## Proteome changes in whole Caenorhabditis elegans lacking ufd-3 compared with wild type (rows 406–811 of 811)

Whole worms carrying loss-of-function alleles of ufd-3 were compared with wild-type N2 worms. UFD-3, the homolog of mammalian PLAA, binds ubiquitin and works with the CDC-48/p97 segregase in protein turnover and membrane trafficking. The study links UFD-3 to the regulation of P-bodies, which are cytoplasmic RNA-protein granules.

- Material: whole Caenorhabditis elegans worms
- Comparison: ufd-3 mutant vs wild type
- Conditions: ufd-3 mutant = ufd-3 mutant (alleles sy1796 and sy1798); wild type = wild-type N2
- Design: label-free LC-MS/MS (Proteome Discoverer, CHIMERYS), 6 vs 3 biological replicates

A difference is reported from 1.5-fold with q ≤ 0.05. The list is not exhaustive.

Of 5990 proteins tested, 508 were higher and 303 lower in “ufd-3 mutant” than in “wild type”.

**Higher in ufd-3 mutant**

| Symbol | Name | Fold change |
| --- | --- | --- |
| bed-2 | BED-type domain-containing protein | 2.1-fold |
| CELE_F13C5.2 | Bromo domain-containing protein | 2.1-fold |
| knl-1 | Outer kinetochore KNL1 complex subunit knl-1 | 2.1-fold |
| cdc-6 | Cell division control protein | 2.1-fold |
| rfc-1 | Replication factor C subunit 1 | 2.1-fold |
| tmd-2 | TropoMoDulin | 2.1-fold |
| aly-1 | FoP_duplication domain-containing protein | 2.1-fold |
| bmy-1 | Boca/MESD chaperone for YWTD beta-propeller-EGF | 2.1-fold |
| grl-7 | Ground-like domain-containing protein | 2.1-fold |
| eat-5 | Innexin eat-5 | 2.1-fold |
| wht-1 | ABC transporter ATP-binding protein/permease wht-1 | 2.1-fold |
| unc-37 | Transcription factor unc-37 | 2.1-fold |
| phf-10 | PHD finger protein 10 | 2.1-fold |
| CELE_Y79H2A.3 | C2H2-type domain-containing protein | 2.1-fold |
| nep-1 | Neprilysin-1 | 2-fold |
| scl-2 | SCP domain-containing protein | 2-fold |
| lep-2 | E3 ubiquitin-protein ligase makorin | 2-fold |
| rbm-25 | PWI domain-containing protein | 2-fold |
| CELE_Y49A10A.2 | Uncharacterized protein | 2-fold |
| sma-9 | Transcription factor sma-9 | 2-fold |
| CELE_Y69A2AR.1 | Brix domain-containing protein | 2-fold |
| gpx-3 | Glutathione peroxidase 3 | 2-fold |
| CELE_F23F1.10 | Reverse transcriptase domain-containing protein | 2-fold |
| CELE_F26A1.1 | Non-structural maintenance of chromosomes element 4 | 2-fold |
| bet-2 | BET (Two bromodomains) family protein | 2-fold |
| prp-40 | WW domain-containing protein ZK1098.1 | 2-fold |
| gst-16 | Glutathione S-Transferase | 2-fold |
| kin-20 | Casein kinase I isoform delta | 2-fold |
| clc-6 | CLaudin-like in Caenorhabditis | 2-fold |
| ubc-3 | UBC core domain-containing protein | 2-fold |
| capg-1 | Condensin complex subunit capg-1 | 2-fold |
| dpy-28 | Condensin complex subunit 1 | 2-fold |
| far-3 | Fatty Acid/Retinol binding protein | 2-fold |
| swsn-4 | SWI/SNF chromatin remodeling complex core catalytic subunit swsn-4 | 2-fold |
| epg-6 | Ectopic P granules protein 6 | 2-fold |
| CELE_M01E5.3 | RNase NYN domain-containing protein | 2-fold |
| wdr-48 | WD repeat-containing protein 48 homolog | 2-fold |
| chdp-1 | Calponin homology domain-containing protein | 2-fold |
| acn-1 | Inactive angiotensin-converting enzyme-related protein | 2-fold |
| dpl-1 | Transcription factor dpl-1 | 2-fold |
| hmg-4 | FACT complex subunit SSRP1-A | 2-fold |
| hat-1 | Histone acetyltransferase type B catalytic subunit | 2-fold |
| enu-3.2 | ENhancer of Uncoordination | 2-fold |
| CELE_K05C4.7 | Armadillo repeat-containing protein 1 | 2-fold |
| F12F6.7 | Probable DNA polymerase delta small subunit | 2-fold |
| odc-1 | Ornithine decarboxylase | 2-fold |
| R09E10.5 | Uncharacterized protein R09E10.5 | 2-fold |
| CELE_Y105C5B.19 | Major sperm protein | 2-fold |
| spr-5 | Lysine-specific histone demethylase 1 | 2-fold |
| ubc-1 | Ubiquitin-conjugating enzyme E2 1 | 1.9-fold |
| gfi-2 | ANK_REP_REGION domain-containing protein | 1.9-fold |
| F54C8.6 | Uncharacterized protein F54C8.6 | 1.9-fold |
| mcrs-1 | FHA domain-containing protein | 1.9-fold |
| sor-3 | Sop-2-related protein 3 | 1.9-fold |
| hmr-1 | Cadherin-related hmr-1 | 1.9-fold |
| nhr-70 | Nuclear Hormone Receptor family | 1.9-fold |
| rnp-5 | RRM domain-containing protein | 1.9-fold |
| ppt-1 | Palmitoyl-protein thioesterase 1 | 1.9-fold |
| spat-3 | E3 ubiquitin-protein ligase RING2 homolog spat-3 | 1.9-fold |
| CELE_Y77E11A.7 | Dynein heavy chain | 1.9-fold |
| CELE_F32B5.7 | Glycine-rich domain-containing protein 1 | 1.9-fold |
| C27B7.9 | INSulin related | 1.9-fold |
| sqt-3 | Cuticle collagen 1 | 1.9-fold |
| hcp-4 | CENP-C-like protein HCP-4 | 1.9-fold |
| CELE_K09E9.3 | Transcription initiation factor TFIID subunit 5 | 1.9-fold |
| CELE_ZC373.2 | Secreted protein | 1.9-fold |
| mig-14 | Protein wntless homolog | 1.9-fold |
| maea-1 | E3 ubiquitin-protein transferase MAEA | 1.9-fold |
| tag-325 | WW domain-containing protein tag-325 | 1.9-fold |
| imp-3 | IntraMembrane Protease (IMPAS) family | 1.9-fold |
| bath-40 | BTB and MATH domain-containing protein 40 | 1.9-fold |
| his-24 | Histone 24 | 1.9-fold |
| pri-1 | DNA primase small subunit | 1.9-fold |
| ints-1 | INTegrator complex Subunit homolog | 1.9-fold |
| let-504 | Nkap_C domain-containing protein | 1.9-fold |
| swsn-9 | Bromo domain-containing protein | 1.9-fold |
| bet-1 | Bromodomain-containing protein bet-1 | 1.9-fold |
| nprl-2 | Nitrogen Permease Regulator Like homolog | 1.9-fold |
| hmp-1 | Alpha-catenin-like protein hmp-1 | 1.9-fold |
| top-1 | DNA topoisomerase 1 | 1.9-fold |
| apd-3 | AP-3 complex subunit delta | 1.9-fold |
| zoo-1 | ZO-1 (Zonula Occludens tight junctional protein) Ortholog | 1.9-fold |
| pes-4 | Patterned Expression Site | 1.9-fold |
| swsn-6 | SWI/SNF nucleosome remodeling complex component | 1.9-fold |
| ZK1098.2 | Uncharacterized protein ZK1098.2 | 1.9-fold |
| CELE_F10D11.6 | BPI2 domain-containing protein | 1.9-fold |
| ogt-1 | UDP-N-acetylglucosamine--peptide N-acetylglucosaminyltransferase | 1.9-fold |
| chtb-1 | Chitin binding domain (ChtBD2) containing chtb-1 | 1.9-fold |
| skr-7 | Skp1-related protein | 1.8-fold |
| CELE_Y57G11C.9 | RRM domain-containing protein | 1.8-fold |
| lin-5 | Spindle apparatus protein lin-5 | 1.8-fold |
| B0041.8 | Plus3 domain-containing protein | 1.8-fold |
| hcf-1 | Host cell factor homolog hcf-1 | 1.8-fold |
| col-19 | Cuticle collagen 19 | 1.8-fold |
| epg-4 | Ectopic P granules protein 4 | 1.8-fold |
| inx-2 | Innexin-2 | 1.8-fold |
| CELE_R148.5 | PID domain-containing protein | 1.8-fold |
| CELE_K07C5.3 | PARP-type domain-containing protein | 1.8-fold |
| ptc-3 | Protein patched homolog 3 | 1.8-fold |
| CELE_ZK287.1 | CRC domain-containing protein | 1.8-fold |
| CELE_T09B4.5 | Uncharacterized protein | 1.8-fold |
| ced-9 | Apoptosis regulator ced-9 | 1.8-fold |
| oaz-1 | Ornithine decarboxylase antizyme | 1.8-fold |
| top-2 | DNA topoisomerase 2 top-2 | 1.8-fold |
| klp-15 | Kinesin motor domain-containing protein | 1.8-fold |
| taf-1 | Transcription initiation factor TFIID subunit 1 | 1.8-fold |
| sgcb-1 | Beta-sarcoglycan | 1.8-fold |
| parp-1 | Poly [ADP-ribose] polymerase 1 | 1.8-fold |
| CELE_M04F3.4 | Programmed cell death protein 6 | 1.8-fold |
| frm-4 | FERM domain-containing protein | 1.8-fold |
| ekl-4 | SWR1-complex protein 4 | 1.8-fold |
| luc-7L | LUC7-related splicing factor homolog | 1.8-fold |
| swan-1 | WD_REPEATS_REGION domain-containing protein | 1.8-fold |
| ndc-80 | Kinetochore protein ndc-80 | 1.8-fold |
| CELE_Y71H2AM.2 | Phosphatidylinositol-4,5-bisphosphate 4-phosphatase | 1.8-fold |
| mdt-6 | Mediator of RNA polymerase II transcription subunit 6 | 1.8-fold |
| cst-1 | Serine/threonine-protein kinase cst-1 | 1.8-fold |
| efl-1 | E2F_TDP domain-containing protein | 1.8-fold |
| wwp-1 | E3 ubiquitin-protein ligase wwp-1 | 1.8-fold |
| rab-19 | RAB family | 1.8-fold |
| igdb-2 | Ig-like and fibronectin type-III domain-containing protein 2 | 1.8-fold |
| C04F5.8 | Methyltransf_25 domain-containing protein | 1.8-fold |
| ptr-18 | Patched-related protein 18 | 1.8-fold |
| swsn-2.2 | SWI/SNF chromatin-remodeling accessory subunit 2 | 1.8-fold |
| wdr-5.1 | WD repeat-containing protein wdr-5.1 | 1.8-fold |
| ina-1 | Integrin alpha ina-1 | 1.8-fold |
| aat-3 | Amino Acid Transporter | 1.8-fold |
| ZK637.14 | Uncharacterized RING finger protein ZK637.14 | 1.8-fold |
| clec-88 | C-type lectin domain-containing protein | 1.8-fold |
| tep-1 | TEP (ThiolEster containing Protein) | 1.8-fold |
| C29E4.15 | DUF2189 domain-containing protein | 1.8-fold |
| ZK632.2 | Uncharacterized protein ZK632.2 | 1.7-fold |
| F10C2.4 | DNA polymerase delta catalytic subunit | 1.7-fold |
| snt-3 | SyNapTotagmin | 1.7-fold |
| trcs-2 | TRansport of membrane to Cell Surface | 1.7-fold |
| R166.3 | Uncharacterized protein R166.3 | 1.7-fold |
| sup-26 | SUPpressor | 1.7-fold |
| ergo-1 | Piwi-like protein ergo-1 | 1.7-fold |
| mdt-10 | Mediator of RNA polymerase II transcription subunit 10 | 1.7-fold |
| unc-33 | Protein unc-33 | 1.7-fold |
| CELE_R07E4.5 | VWFA domain-containing protein | 1.7-fold |
| dpff-1 | Zinc finger protein dpff-1 | 1.7-fold |
| magu-1 | MAGUK family | 1.7-fold |
| bra-2 | MYND-type domain-containing protein | 1.7-fold |
| CELE_K11G12.6 | Lipase maturation factor | 1.7-fold |
| cec-1 | Chromo domain-containing protein cec-1 | 1.7-fold |
| gfl-1 | YEATS domain-containing protein | 1.7-fold |
| daf-3 | Smad protein daf-3 | 1.7-fold |
| mig-15 | Serine/threonine-protein kinase mig-15 | 1.7-fold |
| ubxn-4 | UBX domain-containing protein 4 | 1.7-fold |
| CELE_ZK1240.2 | RING-type domain-containing protein | 1.7-fold |
| Y53G8AM.8 | HTH CENPB-type domain-containing protein | 1.7-fold |
| rpa-1 | Probable replication factor A 73 kDa subunit | 1.7-fold |
| his-1 | Histone H4 | 1.7-fold |
| lsy-22 | STI1 domain-containing protein | 1.7-fold |
| lin-35 | Retinoblastoma-like protein homolog lin-35 | 1.7-fold |
| ugt-45 | glucuronosyltransferase | 1.7-fold |
| rba-1 | Probable histone-binding protein rba-1 | 1.7-fold |
| fubl-3 | K Homology domain-containing protein | 1.7-fold |
| baz-2 | Bromodomain adjacent to zinc finger domain protein 2 | 1.7-fold |
| hda-1 | Histone deacetylase 1 | 1.7-fold |
| CELE_F55A11.1 | Multiple coagulation factor deficiency protein 2 | 1.7-fold |
| dcp-66 | Transcription factor dcp-66 | 1.7-fold |
| orc-2 | Origin recognition complex subunit 2 | 1.7-fold |
| F11A10.5 | Protein ST7 homolog | 1.7-fold |
| tasp-1 | TASPase homolog | 1.7-fold |
| CELE_Y97E10AR.6 | BSD domain-containing protein | 1.7-fold |
| syx-2 | Putative syntaxin-2 | 1.7-fold |
| suds-3 | DUF2040 domain-containing protein | 1.7-fold |
| mep-1 | MOG interacting and ectopic P-granules protein 1 | 1.7-fold |
| CELE_H21P03.2 | Non-structural maintenance of chromosomes element 4 | 1.7-fold |
| pmk-3 | Mitogen-activated protein kinase pmk-3 | 1.7-fold |
| CELE_M70.5 | RING-type domain-containing protein | 1.7-fold |
| evl-14 | Cnd1 domain-containing protein | 1.7-fold |
| ari-1.3 | RBR-type E3 ubiquitin transferase | 1.7-fold |
| T01G9.2 | PHAF1 protein T01G9.2 | 1.7-fold |
| CELE_T07F8.4 | ELM2 domain-containing protein | 1.7-fold |
| fld-1 | TLC domain-containing protein fld-1 | 1.7-fold |
| mlt-8 | Uncharacterized protein | 1.7-fold |
| prp-18 | Pre-mRNA-splicing factor 18 | 1.7-fold |
| CELE_Y56A3A.7 | Homeobox protein cut-like | 1.7-fold |
| pmk-1 | Mitogen-activated protein kinase pmk-1 | 1.7-fold |
| CELE_F56C9.10 | BCAS3 domain-containing protein | 1.7-fold |
| nsy-1 | Mitogen-activated protein kinase kinase kinase nsy-1 | 1.7-fold |
| sto-1 | Stomatin-1 | 1.7-fold |
| swsn-7 | SWI/SNF chromatin remodeling complex subunit swsn-7 | 1.7-fold |
| unc-61 | Septin-type G domain-containing protein | 1.7-fold |
| CELE_F53H1.4 | PHD-type domain-containing protein | 1.7-fold |
| dgk-4 | Diacylglycerol kinase | 1.7-fold |
| cec-5 | Chromo domain-containing protein | 1.7-fold |
| rfc-4 | Replication factor C subunit 4 | 1.7-fold |
| nhr-46 | Nuclear Hormone Receptor family | 1.7-fold |
| rde-1 | Piwi domain-containing protein | 1.7-fold |
| cash-1 | Striatin domain-containing protein | 1.7-fold |
| T19H12.2 | Acidic leucine-rich nuclear phosphoprotein 32-related protein 2 | 1.7-fold |
| icp-1 | INCENP_ARK-bind domain-containing protein | 1.7-fold |
| R07G3.7 | Uncharacterized protein R07G3.7 | 1.7-fold |
| gst-24 | Glutathione S-Transferase | 1.7-fold |
| sec-6 | Exocyst complex component 3 | 1.7-fold |
| dhs-9 | DeHydrogenases, Short chain | 1.6-fold |
| CELE_F33H2.2 | Protein FAM91A1 | 1.6-fold |
| lin-36 | Protein lin-36 | 1.6-fold |
| CELE_R10E4.1 | BTB domain-containing protein | 1.6-fold |
| lipl-7 | Lipase | 1.6-fold |
| CELE_D1054.10 | DUF1525 domain-containing protein | 1.6-fold |
| CELE_Y72A10A.1 | F-box domain-containing protein | 1.6-fold |
| CELE_Y62E10A.13 | phosphoserine phosphatase | 1.6-fold |
| CELE_Y106G6D.5 | Helicase ATP-binding domain-containing protein | 1.6-fold |
| noah-1 | NOmpA Homolog (Drosophila nompA: no mechanoreceptor potential A) | 1.6-fold |
| C17E7.9 | Uncharacterized protein | 1.6-fold |
| exc-4 | Chloride intracellular channel exc-4 | 1.6-fold |
| egg-3 | Protein tyrosine phosphatase-like protein egg-3 | 1.6-fold |
| swd-2.2 | WD_REPEATS_REGION domain-containing protein | 1.6-fold |
| tlk-1 | Serine/threonine-protein kinase tousled-like 1 | 1.6-fold |
| oac-46 | Acyl_transf_3 domain-containing protein | 1.6-fold |
| dut-1 | Deoxyuridinetriphosphatase | 1.6-fold |
| lec-12 | Galectin | 1.6-fold |
| nova-1 | KH domain-containing protein | 1.6-fold |
| lgg-2 | Protein lgg-2 | 1.6-fold |
| obr-3 | PH domain-containing protein | 1.6-fold |
| CELE_F54D8.6 | C2H2-type domain-containing protein | 1.6-fold |
| CELE_K01A2.5 | AB hydrolase-1 domain-containing protein | 1.6-fold |
| F33H2.3 | Acidic leucine-rich nuclear phosphoprotein 32-related protein 1 | 1.6-fold |
| C53D6.4 | Thioredoxin domain-containing protein | 1.6-fold |
| CELE_F48B9.8 | RDD domain-containing protein | 1.6-fold |
| pcyt-2.2 | ethanolamine-phosphate cytidylyltransferase | 1.6-fold |
| ero-1 | Endoplasmic reticulum oxidoreductin-1 | 1.6-fold |
| rga-1 | Rho-GAP domain-containing protein | 1.6-fold |
| gst-41 | Glutathione S-Transferase | 1.6-fold |
| CELE_T05F1.2 | FBA_2 domain-containing protein | 1.6-fold |
| mlst-8 | Target of rapamycin complex subunit lst8 | 1.6-fold |
| pap-1 | Poly(A) polymerase | 1.6-fold |
| tpxl-1 | TPX2 (Targeting Protein for Xenopus Klp2)-Like | 1.6-fold |
| C25E10.12 | UPF0046 protein C25E10.12 | 1.6-fold |
| cyp-35a5 | CYtochrome P450 family | 1.6-fold |
| sax-3 | Protein sax-3 | 1.6-fold |
| tdpt-1 | 5'-tyrosyl-DNA phosphodiesterase | 1.6-fold |
| CELE_W02B12.11 | Beta-1,4-N-acetylgalactosaminyltransferase | 1.6-fold |
| pho-14 | Intestinal acid PHOsphatase | 1.6-fold |
| nra-1 | Nicotinic receptor-associated protein 1 | 1.6-fold |
| mel-28 | Protein mel-28 | 1.6-fold |
| rsd-6 | Tudor domain-containing protein | 1.6-fold |
| efhd-1 | EF HanD calcium binding protein | 1.6-fold |
| nasp-2 | SHNi-TPR domain-containing protein | 1.6-fold |
| atg-7 | Ubiquitin-like modifier-activating enzyme ATG7 | 1.6-fold |
| mtm-3 | Phosphatidylinositol-3,5-bisphosphate 3-phosphatase MTMR3 | 1.6-fold |
| CELE_Y105E8A.2 | Endoplasmic reticulum lectin 1 | 1.6-fold |
| gid-7 | WD_REPEATS_REGION domain-containing protein | 1.6-fold |
| nhr-49 | Nuclear hormone receptor family member nhr-49 | 1.6-fold |
| CELE_Y87G2A.1 | Uncharacterized protein | 1.6-fold |
| swsn-1 | SANT domain-containing protein | 1.6-fold |
| bmk-1 | Kinesin-like protein | 1.6-fold |
| CELE_T18D3.1 | WD repeat-containing protein 89 | 1.6-fold |
| ubr-5 | UBR E3 ubiquitin ligase homolog | 1.6-fold |
| rsp-2 | Probable splicing factor, arginine/serine-rich 2 | 1.6-fold |
| ebp-1 | Microtubule End Binding Protein | 1.6-fold |
| B0261.7 | Zf-tcix domain-containing protein | 1.6-fold |
| dhfr-1 | Putative dihydrofolate reductase | 1.6-fold |
| chn-1 | RING-type E3 ubiquitin transferase | 1.6-fold |
| vps-25 | Vacuolar protein-sorting-associated protein 25 | 1.6-fold |
| lpr-6 | LiPocalin-Related protein | 1.6-fold |
| ubxn-3 | UBX domain-containing protein 3 | 1.6-fold |
| rtfo-1 | RNA polymerase-associated protein RTF1 homolog | 1.6-fold |
| CELE_Y75B8A.8 | Mediator of RNA polymerase II transcription subunit 15 | 1.6-fold |
| mdt-30 | Glutamine/asparagine-rich protein mdt-30 | 1.6-fold |
| his-41 | Probable histone H2B 3 | 1.6-fold |
| cyn-13 | Peptidyl-prolyl cis-trans isomerase E | 1.6-fold |
| seld-1 | Probable selenide, water dikinase | 1.6-fold |
| grdn-1 | Girdin homolog | 1.6-fold |
| sin-3 | Paired amphipathic helix protein sin-3 | 1.6-fold |
| aho-3 | Alpha/beta hydrolase domain-containing protein aho-3 | 1.6-fold |
| CELE_K06G5.1 | VWFA domain-containing protein | 1.6-fold |
| ubc-12 | NEDD8-conjugating enzyme ubc-12 | 1.6-fold |
| bus-5 | NAD(P)-bd_dom domain-containing protein | 1.6-fold |
| rpa-2 | RPA_C domain-containing protein | 1.5-fold |
| evl-18 | Cell division control protein 45 homolog | 1.5-fold |
| F09E5.8 | Pyridoxal phosphate homeostasis protein | 1.5-fold |
| dgk-2 | Diacylglycerol kinase | 1.5-fold |
| CELE_F44E2.10 | Malectin domain-containing protein | 1.5-fold |
| sym-1 | SYM-1 protein | 1.5-fold |
| CELE_T19E7.6 | SCP2_2 domain-containing protein | 1.5-fold |
| daf-15 | Raptor_N domain-containing protein | 1.5-fold |
| smrd-1 | SWI/SNF-related matrix-associated actin-dependent regulator of chromatin subfamily A containing DEAD/H box 1 homolog | 1.5-fold |
| let-418 | Protein let-418 | 1.5-fold |
| CELE_F30F8.9 | LETM1 domain-containing protein | 1.5-fold |
| CELE_W01F3.2 | Uncharacterized protein | 1.5-fold |
| CELE_F18A11.2 | CRAL-TRIO domain-containing protein | 1.5-fold |
| lin-9 | Protein lin-9 | 1.5-fold |
| hsr-9 | Protein hsr-9 | 1.5-fold |
| nasp-1 | Protein NASP homolog 1 | 1.5-fold |
| lin-13 | Zinc finger protein lin-13 | 1.5-fold |
| smk-1 | SMK-1 domain-containing protein | 1.5-fold |
| nono-1 | NONO (Conserved nuclear protein, aka PSF) homolog | 1.5-fold |
| unc-84 | Nuclear migration and anchoring protein unc-84 | 1.5-fold |
| F32A5.4 | Uncharacterized protein F32A5.4 | 1.5-fold |
| apc-1 | Anaphase-promoting complex subunit 1 | 1.5-fold |
| ssna-1 | Sjogren's Syndrome Nuclear Autoantigen | 1.5-fold |
| hlb-1 | Liprin-beta homolog | 1.5-fold |
| CELE_T12D8.5 | Secreted protein | 1.5-fold |
| inx-16 | Innexin-16 | 1.5-fold |

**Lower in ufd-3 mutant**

| Gene | Protein name | Fold change |
| --- | --- | --- |
| vit-1 | Vitellogenin-1 | 1.7-fold |
| CELE_R193.2 | VWFA domain-containing protein | 1.7-fold |
| pmp-5 | ABC transmembrane type-1 domain-containing protein | 1.7-fold |
| ugt-28 | glucuronosyltransferase | 1.7-fold |
| tag-10 | Protein TolB | 1.7-fold |
| vha-10 | Probable V-type proton ATPase subunit G | 1.7-fold |
| endu-2 | Endoribonuclease | 1.7-fold |
| tdo-2 | Tryptophan 2,3-dioxygenase | 1.7-fold |
| nlp-24 | Neuropeptide-Like Protein | 1.6-fold |
| nhr-66 | Nuclear hormone receptor family member nhr-66 | 1.6-fold |
| skpo-3 | ShKT domain-containing protein | 1.6-fold |
| CELE_R09F10.1 | Papain family cysteine protease | 1.6-fold |
| dpy-5 | Cuticle collagen dpy-5 | 1.6-fold |
| gst-13 | Glutathione S-Transferase | 1.6-fold |
| CELE_W04E12.7 | Nucleoside-diphosphate kinase | 1.6-fold |
| asp-6 | Aspartic protease 6 | 1.6-fold |
| ech-6 | Probable enoyl-CoA hydratase, mitochondrial | 1.6-fold |
| C39D10.8 | DUF4440 domain-containing protein | 1.6-fold |
| mtrr-1 | Methionine synthase reductase | 1.6-fold |
| trap-2 | Translocon-associated protein subunit beta | 1.6-fold |
| CELE_F53H4.2 | DUF725 domain-containing protein | 1.6-fold |
| asp-2 | Peptidase A1 domain-containing protein | 1.6-fold |
| CELE_F42F12.4 | Acireductone dioxygenase | 1.6-fold |
| gcsh-1 | Glycine cleavage system H protein | 1.6-fold |
| col-157 | Col_cuticle_N domain-containing protein | 1.6-fold |
| gale-1 | UDP-glucose 4-epimerase | 1.6-fold |
| ldp-1 | Lipid droplet localized protein | 1.6-fold |
| C05D12.3 | EGF-like domain-containing protein | 1.6-fold |
| CELE_K08D12.3 | CCHC-type domain-containing protein | 1.6-fold |
| atic-1 | Bifunctional purine biosynthesis protein ATIC | 1.6-fold |
| K07E1.1 | Probable inactive acireductone dioxygenase 2 | 1.6-fold |
| mlp-1 | LIM zinc-binding domain-containing protein | 1.6-fold |
| CELE_Y18D10A.11 | Dynein regulatory complex subunit 4 | 1.6-fold |
| dhs-14 | DeHydrogenases, Short chain | 1.6-fold |
| C49H3.3 | UPF0642 protein YBL028C | 1.6-fold |
| clec-56 | C-type LECtin | 1.6-fold |
| F56F10.1 | Putative serine protease F56F10.1 | 1.6-fold |
| abhd-3.2 | Protein abhd-3.2 | 1.6-fold |
| nol-10 | NUC153 domain-containing protein | 1.6-fold |
| vha-6 | V-type proton ATPase 116 kDa subunit a 3 | 1.6-fold |
| CELE_F28B4.3 | EGF-like domain-containing protein | 1.6-fold |
| lys-1 | Lysozyme-like protein 1 | 1.6-fold |
| CELE_D1022.4 | DLH domain-containing protein | 1.6-fold |
| aqp-4 | AQuaPorin or aquaglyceroporin related | 1.6-fold |
| C48B4.10 | Uncharacterized protein C48B4.10 | 1.6-fold |
| elo-5 | Long chain fatty acid elongase 5 | 1.6-fold |
| perm-1 | PERMeable eggshell | 1.6-fold |
| CELE_ZK1321.4 | PDZ domain-containing protein | 1.6-fold |
| C45E5.1 | Glycerol-3-phosphate phosphatase | 1.6-fold |
| drd-5 | Dietary restriction down regulated | 1.6-fold |
| CELE_T01G5.1 | Protein kinase domain-containing protein | 1.6-fold |
| C34C12.8 | GrpE protein homolog, mitochondrial | 1.6-fold |
| pud-4 | PUD1_2 domain-containing protein | 1.6-fold |
| clp-2 | Calpain catalytic domain-containing protein | 1.6-fold |
| dct-16 | DAF-16/FOXO Controlled, germline Tumor affecting | 1.6-fold |
| dhgd-1 | FAD-binding PCMH-type domain-containing protein | 1.6-fold |
| acl-5 | PlsC domain-containing protein | 1.6-fold |
| C29E4.12 | Protein FMC1 homolog | 1.6-fold |
| CELE_Y54G11A.3 | RNA helicase | 1.6-fold |
| C31H5.6 | BAAT/acyl-CoA thioester hydrolase protein | 1.6-fold |
| CELE_T25C12.3 | EGF-like domain-containing protein | 1.6-fold |
| cyb-1 | G2/mitotic-specific cyclin-B1 | 1.6-fold |
| exos-8 | Ribosomal RNA-processing protein 43 | 1.6-fold |
| CELE_Y7A5A.1 | FAD-binding PCMH-type domain-containing protein | 1.6-fold |
| CELE_Y61A9LA.10 | Bms1-type G domain-containing protein | 1.6-fold |
| CELE_ZK6.11 | Downstream Of DAF-16 (Regulated by DAF-16) | 1.6-fold |
| lias-1 | Lipoyl synthase, mitochondrial | 1.6-fold |
| CELE_Y66D12A.19 | ArgoN domain-containing protein | 1.5-fold |
| gst-26 | Glutathione S-Transferase | 1.5-fold |
| CELE_R10H10.3 | CUB domain-containing protein | 1.5-fold |
| acox-1.1 | Acyl-coenzyme A oxidase acox-1.1 | 1.5-fold |
| ipp-5 | Probable type I inositol 1,4,5-trisphosphate 5-phosphatase | 1.5-fold |
| irg-7 | Protein irg-7 | 1.5-fold |
| pud-3 | 5C820 | 1.5-fold |
| fat-4 | Delta(5) fatty acid desaturase fat-4 | 1.5-fold |
| cyp-14a5 | CYtochrome P450 family | 1.5-fold |
| dod-17 | CUB_2 domain-containing protein | 1.5-fold |
| prmt-7 | Protein arginine N-methyltransferase 7 | 1.5-fold |
| C09B8.4 | Transmembrane protein 53-like | 1.5-fold |
| bca-1 | Beta carbonic anhydrase 1 | 1.5-fold |
| mrpl-47 | Mitochondrial Ribosomal Protein, Large | 1.5-fold |
| C05C10.3 | Probable succinyl-CoA:3-ketoacid coenzyme A transferase, mitochondrial | 1.5-fold |
| lys-6 | LYSozyme | 1.5-fold |
| CELE_F53B6.4 | Major sperm protein | 1.5-fold |
| ten-1 | Teneurin-1 | 1.5-fold |
| mex-6 | Zinc finger protein mex-6 | 1.5-fold |
| C29F7.3 | UMP-CMP kinase 1 | 1.5-fold |
| tnt-2 | TropoNin T | 1.5-fold |
| hoe-1 | Zinc phosphodiesterase ELAC protein 2 homolog | 1.5-fold |
| gfat-2 | glutamine--fructose-6-phosphate transaminase (isomerizing) | 1.5-fold |
| pges-2 | Prostaglandin E synthase 2 | 1.5-fold |
| pcp-3 | Prolyl Carboxy Peptidase like | 1.5-fold |
| dod-19 | Downstream Of DAF-16 (Regulated by DAF-16) | 1.5-fold |
| ari-1.2 | RBR-type E3 ubiquitin transferase | 1.5-fold |
| prmt-5 | Protein arginine N-methyltransferase 5 | 1.5-fold |
| asp-5 | Peptidase A1 domain-containing protein | 1.5-fold |
| CELE_T12B3.3 | GP-PDE domain-containing protein | 1.5-fold |
| cox-6A | Cytochrome c oxidase subunit 6A, mitochondrial | 1.5-fold |
| sec-61.a | Plug_translocon domain-containing protein | 1.5-fold |
| bcat-1 | Branched-chain-amino-acid aminotransferase, cytosolic | 1.5-fold |
| mpc-2 | Probable mitochondrial pyruvate carrier 2 | 1.5-fold |
| C32E8.9 | Enoyl-CoA hydratase/isomerase family protein | 1.5-fold |
| aprt-1 | Adenine phosphoribosyltransferase | 1.5-fold |
| CELE_F13G3.6 | Glyco_trans_2-like domain-containing protein | 1.5-fold |
| mans-2 | Mannosyl-oligosaccharide 1,2-alpha-mannosidase mans-2 | 1.5-fold |
| CELE_F53F1.2 | Aldo_ket_red domain-containing protein | 1.5-fold |